Title: LOC100779929 RRM domain-containing protein in Glycine max

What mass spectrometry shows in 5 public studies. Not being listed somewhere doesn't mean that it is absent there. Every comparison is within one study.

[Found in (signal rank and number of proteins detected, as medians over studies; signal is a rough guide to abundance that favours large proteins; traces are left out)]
• alternative protein food; no. 650 of 4300 (1 study)
• leaf; no. 1000 of 7200 (1 study)
• radicle; no. 1000 of 3100 (1 study)
• root; no. 1500 of 5500 (1 study)
• seed; no. 1200 of 3500 (1 study)